**Rapgefl1 – Rap guanine nucleotide exchange factor-like 1, Mus musculus**

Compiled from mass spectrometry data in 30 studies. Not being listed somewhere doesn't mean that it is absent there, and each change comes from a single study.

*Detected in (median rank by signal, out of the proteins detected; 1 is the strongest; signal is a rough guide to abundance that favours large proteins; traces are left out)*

• hippocampal neurons: rank 3300 of 8000 (1 study)
• mini-oocytes: rank 3000 of 6000 (1 study)
• hippocampus: rank 3000 of 6000 (13 studies, middle half 2600 to 4100)
• forebrain excitatory neurons: rank 2700 of 4700 (1 study)
• full-grown oocytes: rank 2700 of 4200 (1 study)
• brain: rank 4000 of 7600 (5 studies, 3100 to 4600)
• paw skin: rank 3900 of 6900 (2 studies, 3700 to 4000)
• dentate gyrus: rank 3200 of 4700 (1 study)
• cortex: rank 3800 of 6700 (1 study)
• prefrontal cortex: rank 3900 of 6200 (1 study)
• cerebral cortex: rank 4600 of 7200 (3 studies, 3900 to 4600)
• colon epithelial cells: rank 5300 of 7700 (1 study)

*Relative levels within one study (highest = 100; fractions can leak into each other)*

• hippocampus 100, frontal cortex 62, olfactory bulb 60, septum 45, down to cerebellum 25

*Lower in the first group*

• EpCAM+ colonic epithelial cells sorted from distal colon of C57BL/6 mice | wild-type C. rodentium-attached cells (6 dpi) vs uninfected | 3.5× (n=3)
• EpCAM+ colonic epithelial cells sorted from distal colon of C57BL/6 mice | CRM12 C. rodentium-attached cells (6 dpi) vs uninfected | 2.5× (n=3)

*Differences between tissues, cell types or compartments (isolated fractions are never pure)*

• Mus musculus | cerebellum vs frontal cortex | 2.6× lower (n=8)

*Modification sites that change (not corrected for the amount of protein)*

• S139 phosphorylation (Q68EF8): hippocampus of adult male C57BL/6N mice | pilocarpine-induced status epilepticus vs mock treatment, both 4 h after, diazepam given to both | 1.5× higher (n=4)